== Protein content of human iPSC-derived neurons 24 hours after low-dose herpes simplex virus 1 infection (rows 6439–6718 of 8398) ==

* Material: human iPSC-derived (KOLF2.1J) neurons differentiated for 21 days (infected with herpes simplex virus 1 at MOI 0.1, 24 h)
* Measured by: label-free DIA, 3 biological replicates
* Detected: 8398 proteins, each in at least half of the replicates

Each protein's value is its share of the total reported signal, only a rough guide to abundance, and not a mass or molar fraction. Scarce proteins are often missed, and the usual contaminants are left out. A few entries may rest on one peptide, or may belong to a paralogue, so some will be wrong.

Gene name	Protein	Matched species	Abundance (ppm)	Seen in
CRISPLD1	Cysteine-rich secretory protein LCCL domain-containing 1	Homo sapiens	5.3	3/3
KDM2A	Lysine-specific demethylase 2A	Homo sapiens	5.3	3/3
ARAP1	Arf-GAP with Rho-GAP domain, ANK repeat and PH domain-containing protein 1	Homo sapiens	5.3	3/3
NELL2	Protein kinase C-binding protein NELL2	Homo sapiens	5.2	3/3
CEP120	Centrosomal protein of 120 kDa	Homo sapiens	5.2	2/3
SLC8A3	Sodium/calcium exchanger 3	Homo sapiens	5.2	3/3
FCSK	L-fucose kinase	Homo sapiens	5.2	3/3
KMT2D	Histone-lysine N-methyltransferase 2D	Homo sapiens	5.2	3/3
RCOR1	REST corepressor 1	Homo sapiens	5.2	3/3
HIGD1C/HIGD1A	HIG1 domain family member 1C	Homo sapiens	5.2	3/3
KIF2C	Kinesin-like protein KIF2C	Homo sapiens	5.2	3/3
TMEM120B	Transmembrane protein 120B	Homo sapiens	5.2	3/3
ERGIC3	Endoplasmic reticulum-Golgi intermediate compartment protein 3	Homo sapiens	5.2	3/3
KCNJ5/KCNJ3	G protein-activated inward rectifier potassium channel 4	Homo sapiens	5.2	3/3
VPS13B	Intermembrane lipid transfer protein VPS13B	Homo sapiens	5.2	3/3
NANP	N-acylneuraminate-9-phosphatase	Homo sapiens	5.2	3/3
TRPM4	Transient receptor potential cation channel subfamily M member 4	Homo sapiens	5.2	3/3
AK6	Adenylate kinase isoenzyme 6	Homo sapiens	5.2	3/3
GGACT	Gamma-glutamylaminecyclotransferase	Homo sapiens	5.2	3/3
GINS2	DNA replication complex GINS protein PSF2	Homo sapiens	5.2	2/3
ELP6	Elongator complex protein 6	Homo sapiens	5.2	3/3
ALKBH7	Alpha-ketoglutarate-dependent dioxygenase alkB homolog 7, mitochondrial	Homo sapiens	5.2	3/3
ZNFX1	NFX1-type zinc finger-containing protein 1	Homo sapiens	5.2	3/3
ZFC3H1	Zinc finger C3H1 domain-containing protein	Homo sapiens	5.2	3/3
ZFAND6	AN1-type zinc finger protein 6	Homo sapiens	5.2	3/3
CILP2	Cartilage intermediate layer protein 2	Homo sapiens	5.2	3/3
TENT4B	Terminal nucleotidyltransferase 4B	Homo sapiens	5.2	3/3
GRIA1	Glutamate receptor 1	Homo sapiens	5.1	3/3
CWC15	Spliceosome-associated protein CWC15 homolog	Homo sapiens	5.1	2/3
KDM3A	Lysine-specific demethylase 3A	Homo sapiens	5.1	3/3
PPP1R2	Protein phosphatase inhibitor 2	Homo sapiens	5.1	3/3
SLC27A3	Long-chain fatty acid transport protein 3	Homo sapiens	5.1	3/3
SPRED3	Sprouty-related, EVH1 domain-containing protein 3	Homo sapiens	5.1	3/3
GOLGA1	Golgin subfamily A member 1	Homo sapiens	5.1	3/3
SLITRK1	SLIT and NTRK-like protein 1	Homo sapiens	5.1	3/3
RNF5	E3 ubiquitin-protein ligase RNF5	Homo sapiens	5.1	2/3
CDKN2D	Cyclin-dependent kinase 4 inhibitor D	Homo sapiens	5.1	3/3
PPIL2	RING-type E3 ubiquitin-protein ligase PPIL2	Homo sapiens	5.1	3/3
PLCD3	1-phosphatidylinositol 4,5-bisphosphate phosphodiesterase delta-3	Homo sapiens	5.1	3/3
UQCC5	Ubiquinol-cytochrome c reductase complex assembly factor 5	Homo sapiens	5.1	3/3
BBS1	BBSome complex member BBS1	Homo sapiens	5.1	3/3
AMMECR1L	AMMECR1-like protein	Homo sapiens	5.1	3/3
US12	ICP47 protein	Human herpesvirus 1	5.1	3/3
CRB2	Protein crumbs homolog 2	Homo sapiens	5.1	3/3
PCMTD2	Protein-L-isoaspartate O-methyltransferase domain-containing protein 2	Homo sapiens	5.1	3/3
SOWAHC	Ankyrin repeat domain-containing protein SOWAHC	Homo sapiens	5.1	3/3
ASB1	Ankyrin repeat and SOCS box protein 1	Homo sapiens	5.1	3/3
NATD1	Protein NATD1	Homo sapiens	5.1	3/3
MALSU1	Mitochondrial assembly of ribosomal large subunit protein 1	Homo sapiens	5.1	3/3
DGCR8	Microprocessor complex subunit DGCR8	Homo sapiens	5.1	3/3
ORF2	Membrane protein 2	Varicella-zoster virus	5.1	2/3
MIGA2	Mitoguardin 2	Homo sapiens	5.1	3/3
VPS54	Vacuolar protein sorting-associated protein 54	Homo sapiens	5.1	3/3
AFTPH	Aftiphilin	Homo sapiens	5.1	3/3
BNIP3L	BCL2/adenovirus E1B 19 kDa protein-interacting protein 3-like	Homo sapiens	5.1	3/3
ABCB6	ATP-binding cassette sub-family B member 6	Homo sapiens	5	3/3
PIP5KL1	Phosphatidylinositol 4-phosphate 5-kinase-like protein 1	Homo sapiens	5	3/3
IQCB1	IQ calmodulin-binding motif-containing protein 1	Homo sapiens	5	3/3
CDK11A	Cyclin-dependent kinase 11A	Homo sapiens	5	3/3
ISCU	Iron-sulfur cluster assembly enzyme ISCU	Homo sapiens	5	3/3
RCCD1	RCC1 domain-containing protein 1	Homo sapiens	5	3/3
HACL1	2-hydroxyacyl-CoA lyase 1	Homo sapiens	5	3/3
R3HDM4	R3H domain-containing protein 4	Homo sapiens	5	3/3
RNF220	E3 ubiquitin-protein ligase RNF220	Homo sapiens	5	3/3
TIMELESS	Protein timeless homolog	Homo sapiens	5	3/3
SMIM11	Small integral membrane protein 11	Homo sapiens	5	3/3
ARL14EP	ARL14 effector protein	Homo sapiens	5	3/3
SUZ12	Polycomb protein SUZ12	Homo sapiens	5	3/3
CNOT8	CCR4-NOT transcription complex subunit 8	Homo sapiens	5	3/3
EIF2AK3	Eukaryotic translation initiation factor 2-alpha kinase 3	Homo sapiens	5	3/3
WAC	WW domain-containing adapter protein with coiled-coil	Homo sapiens	5	3/3
GPATCH8	G patch domain-containing protein 8	Homo sapiens	5	3/3
MYLK	Myosin light chain kinase, smooth muscle	Homo sapiens	5	2/3
WDR74	WD repeat-containing protein 74	Homo sapiens	5	3/3
MGME1	Mitochondrial genome maintenance exonuclease 1	Homo sapiens	5	3/3
TRMT61B	tRNA (adenine(58)-N(1))-methyltransferase, mitochondrial	Homo sapiens	5	3/3
TSSC4	U5 small nuclear ribonucleoprotein TSSC4	Homo sapiens	5	2/3
EP300	Histone acetyltransferase p300	Homo sapiens	5	3/3
PTPN21	Tyrosine-protein phosphatase non-receptor type 21	Homo sapiens	5	3/3
CCDC88C	Protein Daple	Homo sapiens	5	3/3
COLGALT2	Procollagen galactosyltransferase 2	Homo sapiens	5	3/3
BARGIN/SH3BP1	Bargin	Homo sapiens	5	3/3
HMGCLL1	3-hydroxy-3-methylglutaryl-CoA lyase, cytoplasmic	Homo sapiens	5	3/3
NEDD4	E3 ubiquitin-protein ligase NEDD4	Homo sapiens	5	3/3
KCTD15	BTB/POZ domain-containing protein KCTD15	Homo sapiens	5	3/3
PCNT	Pericentrin	Homo sapiens	5	3/3
FAM167A	Protein FAM167A	Homo sapiens	5	3/3
DRAXIN	Draxin	Homo sapiens	5	3/3
MTSS2	Protein MTSS 2	Homo sapiens	5	3/3
DCAF6	DDB1- and CUL4-associated factor 6	Homo sapiens	5	3/3
EEIG2	EEIG family member 2	Homo sapiens	5	3/3
TDRD3	Tudor domain-containing protein 3	Homo sapiens	5	3/3
SEPTIN10	Septin-10	Homo sapiens	5	3/3
CYP3A7/CYP3A4/CYP3A5	Cytochrome P450 3A7	Homo sapiens	5	3/3
SGSM1	Small G protein signaling modulator 1	Homo sapiens	5	3/3
ZFTA	Zinc finger translocation-associated protein	Homo sapiens	5	3/3
RAD1	Cell cycle checkpoint protein RAD1	Homo sapiens	5	3/3
REPIN1	DNA-binding protein REPIN1	Homo sapiens	5	3/3
C5orf24	UPF0461 protein C5orf24	Homo sapiens	4.9	3/3
CYP7B1	Cytochrome P450 7B1	Homo sapiens	4.9	3/3
KCTD5	BTB/POZ domain-containing protein KCTD5	Homo sapiens	4.9	3/3
SPINDOC	Spindlin interactor and repressor of chromatin-binding protein	Homo sapiens	4.9	3/3
TNIP1	TNFAIP3-interacting protein 1	Homo sapiens	4.9	3/3
MYO1D/MYO1G	Unconventional myosin-Id	Homo sapiens	4.9	3/3
EPS15	Epidermal growth factor receptor substrate 15	Homo sapiens	4.9	3/3
ZHX1	Zinc fingers and homeoboxes protein 1	Homo sapiens	4.9	2/3
CEP76	Centrosomal protein of 76 kDa	Homo sapiens	4.9	3/3
TRIM9	E3 ubiquitin-protein ligase TRIM9	Homo sapiens	4.9	3/3
SLC26A6	Solute carrier family 26 member 6	Homo sapiens	4.9	3/3
PARD6A	Partitioning defective 6 homolog alpha	Homo sapiens	4.9	3/3
UBN2	Ubinuclein-2	Homo sapiens	4.9	3/3
CARD8	Caspase recruitment domain-containing protein 8	Homo sapiens	4.9	3/3
CROT	Peroxisomal carnitine O-octanoyltransferase	Homo sapiens	4.9	3/3
RAB34	Ras-related protein Rab-34	Homo sapiens	4.9	3/3
SLC2A13	Proton myo-inositol cotransporter	Homo sapiens	4.9	3/3
CDH6	Cadherin-6	Homo sapiens	4.9	3/3
RFX1	MHC class II regulatory factor RFX1	Homo sapiens	4.9	3/3
LSM11	U7 snRNA-associated Sm-like protein LSm11	Homo sapiens	4.9	3/3
KCT2	Keratinocyte-associated transmembrane protein 2	Homo sapiens	4.9	2/3
SETD2	Histone-lysine N-methyltransferase SETD2	Homo sapiens	4.9	3/3
PRMT7	Protein arginine N-methyltransferase 7	Homo sapiens	4.9	3/3
MGAT5B	Alpha-1,6-mannosylglycoprotein 6-beta-N-acetylglucosaminyltransferase B	Homo sapiens	4.9	3/3
MTSS1	Protein MTSS 1	Homo sapiens	4.9	3/3
UBAP1	Ubiquitin-associated protein 1	Homo sapiens	4.9	3/3
TMEM53	Transmembrane protein 53	Homo sapiens	4.9	3/3
GPX8	Probable glutathione peroxidase 8	Homo sapiens	4.9	2/3
ULK2	Serine/threonine-protein kinase ULK2	Homo sapiens	4.9	3/3
CCDC71L	Coiled-coil domain-containing protein 71L	Homo sapiens	4.8	3/3
SERGEF	Secretion-regulating guanine nucleotide exchange factor	Homo sapiens	4.8	3/3
GTF3C6	General transcription factor 3C polypeptide 6	Homo sapiens	4.8	3/3
SELENOS	Selenoprotein S	Homo sapiens	4.8	3/3
APH1B	Gamma-secretase subunit APH-1B	Homo sapiens	4.8	3/3
VPS37D	Vacuolar protein sorting-associated protein 37D	Homo sapiens	4.8	3/3
SORCS3	VPS10 domain-containing receptor SorCS3	Homo sapiens	4.8	3/3
GPATCH1	G patch domain-containing protein 1	Homo sapiens	4.8	3/3
FAM234B	Protein FAM234B	Homo sapiens	4.8	3/3
PLEKHO2	Pleckstrin homology domain-containing family O member 2	Homo sapiens	4.8	2/3
THBS3	Thrombospondin-3	Homo sapiens	4.8	3/3
CCDC97	Coiled-coil domain-containing protein 97	Homo sapiens	4.8	3/3
CHD9	Chromodomain-helicase-DNA-binding protein 9	Homo sapiens	4.8	3/3
ZNF668	Zinc finger protein 668	Homo sapiens	4.8	3/3
MBD2	Methyl-CpG-binding domain protein 2	Homo sapiens	4.8	3/3
ISL2	Insulin gene enhancer protein ISL-2	Homo sapiens	4.8	3/3
TIMM9	Mitochondrial import inner membrane translocase subunit Tim9	Homo sapiens	4.8	3/3
CHMP4A	Charged multivesicular body protein 4a	Homo sapiens	4.8	3/3
TXNL4B	Thioredoxin-like protein 4B	Homo sapiens	4.8	3/3
TAF6	Transcription initiation factor TFIID subunit 6	Homo sapiens	4.8	3/3
TULP4	Tubby-related protein 4	Homo sapiens	4.8	3/3
DIPK2A	Divergent protein kinase domain 2A	Homo sapiens	4.8	3/3
DCAF11	DDB1- and CUL4-associated factor 11	Homo sapiens	4.8	3/3
OSBPL7	Oxysterol-binding protein-related protein 7	Homo sapiens	4.8	2/3
SMYD4	Protein-lysine N-methyltransferase SMYD4	Homo sapiens	4.8	3/3
GNA12	Guanine nucleotide-binding protein subunit alpha-12	Homo sapiens	4.8	3/3
PAWR	PRKC apoptosis WT1 regulator protein	Homo sapiens	4.8	3/3
RAB3IL1	Guanine nucleotide exchange factor for Rab-3A	Homo sapiens	4.8	3/3
PHF10	PHD finger protein 10	Homo sapiens	4.8	3/3
PJA2	E3 ubiquitin-protein ligase Praja-2	Homo sapiens	4.8	3/3
UBE2J2	Ubiquitin-conjugating enzyme E2 J2	Homo sapiens	4.8	3/3
UL8	DNA helicase/primase complex-associated protein	Human herpesvirus 1	4.8	3/3
MTRF1L	Peptide chain release factor 1-like, mitochondrial	Homo sapiens	4.8	3/3
MSL2	E3 ubiquitin-protein ligase MSL2	Homo sapiens	4.8	3/3
FCHO2	F-BAR domain only protein 2	Homo sapiens	4.8	3/3
POLR3E	DNA-directed RNA polymerase III subunit RPC5	Homo sapiens	4.7	3/3
TBC1D20	TBC1 domain family member 20	Homo sapiens	4.7	3/3
MIB2	E3 ubiquitin-protein ligase MIB2	Homo sapiens	4.7	3/3
PLEKHM2	Pleckstrin homology domain-containing family M member 2	Homo sapiens	4.7	3/3
B3GALT1	Beta-1,3-galactosyltransferase 1	Homo sapiens	4.7	3/3
NEK3	Serine/threonine-protein kinase Nek3	Homo sapiens	4.7	3/3
MCF2L2	Probable guanine nucleotide exchange factor MCF2L2	Homo sapiens	4.7	3/3
PDSS2	All trans-polyprenyl-diphosphate synthase PDSS2	Homo sapiens	4.7	3/3
TMEM47	Transmembrane protein 47	Homo sapiens	4.7	3/3
SPOUT1	28S rRNA (uridine-N(3))-methyltransferase	Homo sapiens	4.7	3/3
CHPF2	Chondroitin sulfate glucuronyltransferase	Homo sapiens	4.7	3/3
KCTD1	BTB/POZ domain-containing protein KCTD1	Homo sapiens	4.7	2/3
KDM8	Bifunctional peptidase and arginyl-hydroxylase JMJD5	Homo sapiens	4.7	3/3
SYBU	Syntabulin	Homo sapiens	4.7	3/3
DHRSX	Polyprenol dehydrogenase	Homo sapiens	4.7	3/3
SH3BP5L	SH3 domain-binding protein 5-like	Homo sapiens	4.7	3/3
STARD3	StAR-related lipid transfer protein 3	Homo sapiens	4.7	3/3
WWOX	WW domain-containing oxidoreductase	Homo sapiens	4.7	3/3
SQSTM1	Sequestosome-1	Homo sapiens	4.7	3/3
CDH7	Cadherin-7	Homo sapiens	4.7	3/3
ITFG2	KICSTOR complex protein ITFG2	Homo sapiens	4.7	3/3
MARCHF11	E3 ubiquitin-protein ligase MARCHF11	Homo sapiens	4.7	3/3
ASF1A	Histone chaperone ASF1A	Homo sapiens	4.7	3/3
NARF	Nuclear prelamin A recognition factor	Homo sapiens	4.7	3/3
IQSEC3	IQ motif and SEC7 domain-containing protein 3	Homo sapiens	4.7	3/3
ERCC6	Chimeric ERCC6-PGBD3 protein	Homo sapiens	4.7	3/3
PAPOLG	Poly(A) polymerase gamma	Homo sapiens	4.6	3/3
DET1	DET1 homolog	Homo sapiens	4.6	3/3
MIF4GD	MIF4G domain-containing protein	Homo sapiens	4.6	3/3
TTLL1	Polyglutamylase complex subunit TTLL1	Homo sapiens	4.6	3/3
RAC2	Ras-related C3 botulinum toxin substrate 2	Homo sapiens	4.6	3/3
SGCE	Epsilon-sarcoglycan	Homo sapiens	4.6	3/3
RBM7	RNA-binding protein 7	Homo sapiens	4.6	3/3
MTMR4	Phosphatidylinositol-3,5-bisphosphate 3-phosphatase MTMR4	Homo sapiens	4.6	3/3
TRIP11	Thyroid receptor-interacting protein 11	Homo sapiens	4.6	3/3
ELAC1	Zinc phosphodiesterase ELAC protein 1	Homo sapiens	4.6	3/3
SLC39A11	Zinc transporter ZIP11	Homo sapiens	4.6	3/3
USP20	Ubiquitin carboxyl-terminal hydrolase 20	Homo sapiens	4.6	3/3
SAC3D1	SAC3 domain-containing protein 1	Homo sapiens	4.6	3/3
SLC35C2	Solute carrier family 35 member C2	Homo sapiens	4.6	3/3
TRIT1	tRNA dimethylallyltransferase	Homo sapiens	4.6	3/3
CASKIN2	Caskin-2	Homo sapiens	4.6	3/3
PIGL	N-acetylglucosaminyl-phosphatidylinositol de-N-acetylase	Homo sapiens	4.6	3/3
ZBTB33	Transcriptional regulator Kaiso	Homo sapiens	4.6	3/3
CDK13	Cyclin-dependent kinase 13	Homo sapiens	4.6	3/3
CHFR	E3 ubiquitin-protein ligase CHFR	Homo sapiens	4.6	3/3
USP25	Ubiquitin carboxyl-terminal hydrolase 25	Homo sapiens	4.6	3/3
CLIP4	CAP-Gly domain-containing linker protein 4	Homo sapiens	4.6	3/3
BMPR1A	Bone morphogenetic protein receptor type-1A	Homo sapiens	4.6	3/3
NR2C2AP	Nuclear receptor 2C2-associated protein	Homo sapiens	4.6	3/3
LIX1L	LIX1-like protein	Homo sapiens	4.6	3/3
FAM8A1	Protein FAM8A1	Homo sapiens	4.6	3/3
CABIN1	Calcineurin-binding protein cabin-1	Homo sapiens	4.6	3/3
PTPDC1	Protein tyrosine phosphatase domain-containing protein 1	Homo sapiens	4.6	3/3
KPTN	KICSTOR complex protein kaptin	Homo sapiens	4.6	3/3
DUS1L	tRNA-dihydrouridine(16/17) synthase [NAD(P)(+)]-like	Homo sapiens	4.6	3/3
P4HA2	Prolyl 4-hydroxylase subunit alpha-2	Homo sapiens	4.6	3/3
TIGD1	Tigger transposable element-derived protein 1	Homo sapiens	4.5	3/3
PRKG2	cGMP-dependent protein kinase 2	Homo sapiens	4.5	3/3
RCBTB1	RCC1 and BTB domain-containing protein 1	Homo sapiens	4.5	3/3
MBIP	MAP3K12-binding inhibitory protein 1	Homo sapiens	4.5	3/3
LMBRD2	G-protein coupled receptor-associated protein LMBRD2	Homo sapiens	4.5	3/3
PTPRK/PTPRM	Receptor-type tyrosine-protein phosphatase kappa	Homo sapiens	4.5	3/3
POT1	Protection of telomeres protein 1	Homo sapiens	4.5	3/3
RBM20	RNA-binding protein 20	Homo sapiens	4.5	3/3
HAUS2	HAUS augmin-like complex subunit 2	Homo sapiens	4.5	3/3
DDA1	DET1- and DDB1-associated protein 1	Homo sapiens	4.5	3/3
TAGLN	Transgelin	Homo sapiens	4.5	3/3
FRMPD4	FERM and PDZ domain-containing protein 4	Homo sapiens	4.5	3/3
SHANK3	SH3 and multiple ankyrin repeat domains protein 3	Homo sapiens	4.5	3/3
NANOS1	Nanos homolog 1	Homo sapiens	4.5	3/3
EDRF1	Erythroid differentiation-related factor 1	Homo sapiens	4.5	3/3
CHTF18	Chromosome transmission fidelity protein 18 homolog	Homo sapiens	4.5	3/3
VMA22	Vacuolar ATPase assembly protein VMA22	Homo sapiens	4.5	3/3
SIPA1	Signal-induced proliferation-associated protein 1	Homo sapiens	4.5	3/3
GCC2	GRIP and coiled-coil domain-containing protein 2	Homo sapiens	4.5	3/3
SRSF8	Serine/arginine-rich splicing factor 8	Homo sapiens	4.5	3/3
TAF5	Transcription initiation factor TFIID subunit 5	Homo sapiens	4.5	3/3
ATR	Serine/threonine-protein kinase ATR	Homo sapiens	4.5	3/3
ERBIN	Erbin	Homo sapiens	4.5	3/3
PLEKHF1	Pleckstrin homology domain-containing family F member 1	Homo sapiens	4.5	3/3
FRRS1L	DOMON domain-containing protein FRRS1L	Homo sapiens	4.5	3/3
C15orf40	UPF0235 protein C15orf40	Homo sapiens	4.5	3/3
TTC17	Tetratricopeptide repeat protein 17	Homo sapiens	4.5	3/3
MTUS2	Microtubule-associated tumor suppressor candidate 2	Homo sapiens	4.5	3/3
ATP5IF1	ATPase inhibitor, mitochondrial	Homo sapiens	4.5	3/3
SPATA33	Spermatogenesis-associated protein 33	Homo sapiens	4.5	3/3
TUT1	Speckle targeted PIP5K1A-regulated poly(A) polymerase	Homo sapiens	4.5	3/3
ISCA2	Iron-sulfur cluster assembly 2 homolog, mitochondrial	Homo sapiens	4.5	2/3
CUSTOS	Protein CUSTOS	Homo sapiens	4.5	3/3
CCNH	Cyclin-H	Homo sapiens	4.5	3/3
TOR3A	Torsin-3A	Homo sapiens	4.5	3/3
MTMR8	Phosphatidylinositol-3,5-bisphosphate 3-phosphatase MTMR8	Homo sapiens	4.4	3/3
NUP42	Nucleoporin NUP42	Homo sapiens	4.4	3/3
PCDHB16	Protocadherin beta-16	Homo sapiens	4.4	3/3
GID8	Glucose-induced degradation protein 8 homolog	Homo sapiens	4.4	3/3
PCDH17	Protocadherin-17	Homo sapiens	4.4	3/3
PLEKHB2	Pleckstrin homology domain-containing family B member 2	Homo sapiens	4.4	2/3
EEF1AKMT2	EEF1A lysine methyltransferase 2	Homo sapiens	4.4	3/3
CALCOCO2	Calcium-binding and coiled-coil domain-containing protein 2	Homo sapiens	4.4	2/3
WSB2	WD repeat and SOCS box-containing protein 2	Homo sapiens	4.4	3/3
B4GALNT4	N-acetyl-beta-glucosaminyl-glycoprotein 4-beta-N-acetylgalactosaminyltransferase 1	Homo sapiens	4.4	2/3
LPL	Lipoprotein lipase	Homo sapiens	4.4	3/3
GIGYF1	GRB10-interacting GYF protein 1	Homo sapiens	4.4	3/3
BACH1	Transcription regulator protein BACH1	Homo sapiens	4.4	3/3
TSTD2	Thiosulfate sulfurtransferase/rhodanese-like domain-containing protein 2	Homo sapiens	4.4	3/3
KLHL18	Kelch-like protein 18	Homo sapiens	4.4	3/3
RC3H2	Roquin-2	Homo sapiens	4.4	3/3
HEXD	Hexosaminidase D	Homo sapiens	4.4	3/3
RGS6	Regulator of G-protein signaling 6	Homo sapiens	4.4	3/3
FAM13C	Protein FAM13C	Homo sapiens	4.4	3/3
TOP3A	DNA topoisomerase 3-alpha	Homo sapiens	4.4	3/3
TATDN2	3'-5' RNA nuclease TATDN2	Homo sapiens	4.4	3/3
BICD2	Protein bicaudal D homolog 2	Homo sapiens	4.4	3/3
NECAB1	N-terminal EF-hand calcium-binding protein 1	Homo sapiens	4.4	3/3
PDLIM7	PDZ and LIM domain protein 7	Homo sapiens	4.4	2/3
SNRNP35	U11/U12 small nuclear ribonucleoprotein 35 kDa protein	Homo sapiens	4.4	3/3
USP27X	Ubiquitin carboxyl-terminal hydrolase 27	Homo sapiens	4.4	3/3